Protein changes in human stem cells one day into cerebral organoid differentiation

Human pluripotent stem cells were induced to form cerebral organoids, and whole-cell proteomes one day after the start of differentiation were compared with those at the start. Proteins were quantified with TMTpro isobaric tags. At this stage cells are leaving pluripotency and beginning neural induction.

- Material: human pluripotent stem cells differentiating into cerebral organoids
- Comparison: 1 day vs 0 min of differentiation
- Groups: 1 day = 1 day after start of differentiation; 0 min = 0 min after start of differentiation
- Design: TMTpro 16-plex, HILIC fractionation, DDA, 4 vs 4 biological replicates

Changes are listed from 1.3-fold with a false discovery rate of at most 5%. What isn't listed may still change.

Of 5564 proteins tested, 25 were higher and 36 lower in “1 day” than in “0 min”.

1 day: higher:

| symbol | name | fold change | replicates agreeing |
| --- | --- | --- | --- |
| WLS | Protein wntless homolog | 2.3x | 4/4 |
| ZFHX4 | Zinc finger homeobox protein 4 | 2.2x | 4/4 |
| TPBG | Trophoblast glycoprotein | 1.9x | 4/4 |
| VIM | Vimentin | 1.8x | 4/4 |
| FHOD3 | FH1/FH2 domain-containing protein 3 | 1.7x | 4/4 |
| PRTG | Protogenin | 1.7x | 4/4 |
| PHC2 | Polyhomeotic-like protein 2 | 1.7x | 4/4 |
| PAX6 | Paired box protein Pax-6 | 1.6x | 3/3 |
| GREB1L | GREB1-like protein | 1.6x | 4/4 |
| CNTFR | Ciliary neurotrophic factor receptor subunit alpha | 1.6x | 4/4 |
| CDH2 | Cadherin-2 | 1.6x | 4/4 |
| VSNL1 | Visinin-like protein 1 | 1.6x | 4/4 |
| GPC3 | Glypican-3 | 1.6x | 4/4 |
| EPB41L1 | Band 4.1-like protein 1 | 1.5x | 4/4 |
| POU3F1 | POU domain, class 3, transcription factor 1 | 1.5x | 4/4 |
| NR6A1 | Nuclear receptor subfamily 6 group A member 1 | 1.5x | 3/3 |
| SOX3 | Transcription factor SOX-3 | 1.4x | 4/4 |
| TENM4 | Teneurin-4 | 1.4x | 4/4 |
| ZEB2 | Zinc finger E-box-binding homeobox 2 | 1.4x | 3/3 |
| CAPN6 | Calpain-6 | 1.4x | 4/4 |
| ROBO1 | Roundabout homolog 1 | 1.4x | 4/4 |
| DPYSL5 | Dihydropyrimidinase-related protein 5 | 1.4x | 4/4 |
| GNG12 | Guanine nucleotide-binding protein G(I)/G(S)/G(O) subunit gamma-12 | 1.3x | 4/4 |
| MEST | Mesoderm-specific transcript homolog protein | 1.3x | 4/4 |
| TYMS | Thymidylate synthase | 1.3x | 4/4 |

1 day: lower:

| gene name | name | fold change | replicates agreeing |
| --- | --- | --- | --- |
| PLP1 | Myelin proteolipid protein | 2.3x | 4/4 |
| COBL | Protein cordon-bleu | 1.8x | 4/4 |
| EPCAM | Epithelial cell adhesion molecule | 1.8x | 4/4 |
| OLFML3 | Olfactomedin-like protein 3 | 1.8x | 4/4 |
| SERPINB9 | Serpin B9 | 1.7x | 4/4 |
| MFGE8 | Lactadherin | 1.7x | 4/4 |
| FTL | Ferritin light chain | 1.6x | 4/4 |
| HMOX1 | Heme oxygenase 1 | 1.6x | 4/4 |
| CDH1 | Cadherin-1 | 1.6x | 4/4 |
| DNMT3B | DNA (cytosine-5)-methyltransferase 3B | 1.6x | 4/4 |
| HSPB1 | Heat shock protein beta-1 | 1.6x | 4/4 |
| CDH3 | Cadherin-3 | 1.5x | 4/4 |
| SPINT2 | Kunitz-type protease inhibitor 2 | 1.5x | 3/3 |
| GRB7 | Growth factor receptor-bound protein 7 | 1.5x | 3/3 |
| CD9 | CD9 antigen | 1.4x | 4/4 |
| ASNS | Asparagine synthetase [glutamine-hydrolyzing] | 1.4x | 4/4 |
| PLS3 | Plastin-3 | 1.4x | 4/4 |
| L1TD1 | LINE-1 type transposase domain-containing protein 1 | 1.4x | 4/4 |
| ESRP1 | Epithelial splicing regulatory protein 1 | 1.4x | 4/4 |
| MYO1D | Unconventional myosin-Id | 1.4x | 4/4 |
| PODXL | Podocalyxin | 1.4x | 4/4 |
| POLR3G | DNA-directed RNA polymerase III subunit RPC7 | 1.4x | 4/4 |
| LRRN1 | Leucine-rich repeat neuronal protein 1 | 1.4x | 4/4 |
| TUBA4A | Tubulin alpha-4A chain | 1.4x | 4/4 |
| S100A11 | Protein S100-A11 | 1.4x | 4/4 |
| PACSIN3 | Protein kinase C and casein kinase substrate in neurons protein 3 | 1.4x | 4/4 |
| EPHA1 | Ephrin type-A receptor 1 | 1.4x | 4/4 |
| PYCARD | Apoptosis-associated speck-like protein containing a CARD | 1.3x | 4/4 |
| ITM2C | Integral membrane protein 2C | 1.3x | 4/4 |
| NLGN4X/NLGN4Y | Neuroligin-4, X-linked | 1.3x | 4/4 |
| CYB5A | Cytochrome b5 | 1.3x | 4/4 |
| PLD3 | 5'-3' exonuclease PLD3 | 1.3x | 4/4 |
| PRODH | Proline dehydrogenase 1, mitochondrial | 1.3x | 4/4 |
| CGNL1 | Cingulin-like protein 1 | 1.3x | 4/4 |
| SPINT1 | Kunitz-type protease inhibitor 1 | 1.3x | 3/3 |
| GJA1 | Gap junction alpha-1 protein | 1.3x | 4/4 |

Early neuroectoderm regulators PAX6, SOX3, POU3F1 and ZEB2 increase, along with N-cadherin (CDH2). The epithelial pluripotency-associated adhesion proteins E-cadherin, P-cadherin and EPCAM decrease, consistent with a cadherin switch. DNMT3B, L1TD1 and podocalyxin, typical of pluripotent cells, are among the proteins that fall.